== Serine/glycine-free versus control high-fat diet: mouse liver sphingolipids ==

Male C57BL/6J mice were fed a high-fat diet either complete or lacking serine and glycine, both groups receiving vehicle injections. Liver sphingolipids were measured by targeted LC-MS/MS. Serine is the normal substrate of serine palmitoyltransferase, the first step of sphingolipid synthesis. With too little serine the enzyme can use alanine, forming 1-deoxysphingolipids (written with a single ;O).

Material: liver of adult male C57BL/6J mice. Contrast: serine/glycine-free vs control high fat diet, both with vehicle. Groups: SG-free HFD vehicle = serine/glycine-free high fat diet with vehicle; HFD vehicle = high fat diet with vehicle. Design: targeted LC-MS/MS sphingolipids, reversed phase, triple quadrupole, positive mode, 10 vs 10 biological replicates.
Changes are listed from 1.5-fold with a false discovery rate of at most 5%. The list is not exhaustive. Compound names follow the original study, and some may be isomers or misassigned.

Of 46 compounds compared, 3 were higher and 12 lower in “SG-free HFD vehicle” than in “HFD vehicle”.

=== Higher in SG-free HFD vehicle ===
name	factor	same_direction_in
Cer 18:0;O/24:0	1.9×	10/10
1-Deoxysphinganine	1.6×	10/10
SM 22:1;O2	1.5×	10/10

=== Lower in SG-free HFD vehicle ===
compound	factor	same_direction_in
HexCer 18:1;O2/20:0	2.3×	10/10
LacCer 18:1;O2/24:1	1.7×	10/10
Cer 18:1;O2/20:0	1.7×	10/10
HexCer 18:1;O2/24:1	1.6×	10/10
Cer 18:1;O2/22:1	1.6×	10/10
Cer 18:1;O/20:0	1.6×	9/10
Cer 18:1;O2/18:0	1.6×	9/10
Cer 18:0;O2/20:0	1.6×	9/10
HexCer 18:1;O2/22:0	1.6×	10/10
LacCer 18:1;O2/24:0	1.6×	9/10
LacCer 18:1;O2/16:0	1.5×	10/10
Cer 18:0;O2/24:1	1.5×	9/10

Under high-fat feeding, serine and glycine restriction mainly lowers canonical ceramides and their hexosyl and lactosyl derivatives, consistent with less serine available for synthesis. 1-Deoxysphinganine, a 1-deoxydihydroceramide and one sphingomyelin are higher.